**glpE – Thiosulfate sulfurtransferase GlpE in Pseudomonas aeruginosa**

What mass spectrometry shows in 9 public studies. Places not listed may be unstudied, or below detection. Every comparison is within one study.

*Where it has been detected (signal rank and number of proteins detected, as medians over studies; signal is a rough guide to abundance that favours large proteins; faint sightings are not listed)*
- cultured cells  rank 1900 of 3300 (6 studies, 750 to 2700)
- cultured cells (Pseudomonas aeruginosa with Pseudomonas phage phiKZ)  rank 2200 of 3300 (1 study)

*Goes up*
- oxaborole-resistant mutant 5 vs wild type [Pseudomonas aeruginosa cultured in LB medium to early stationary phase]: quantified only in Mutant 5 (n=4)
- oxaborole-resistant mutant 7 vs wild type [Pseudomonas aeruginosa cultured in LB medium to early stationary phase]: quantified only in Mutant 7 (n=4)
- oxaborole-resistant mutant 10 vs wild type [Pseudomonas aeruginosa cultured in LB medium to early stationary phase]: quantified only in Mutant 10 (n=4)
- oxaborole-resistant mutant 11 vs wild type [Pseudomonas aeruginosa cultured in LB medium to early stationary phase]: quantified only in Mutant 11 (n=4)
- nutrient-replete growth vs 48 h nitrogen starvation [Pseudomonas aeruginosa UCBPP-PA14 cells in MOPS minimal medium]: 5.5× (n=4)

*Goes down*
- carbenicillin (4 h) vs untreated 4 h control [Pseudomonas aeruginosa clinical isolate LESB58 grown in cation-adjusted Mueller-Hinton broth]: 2.1× (n=4)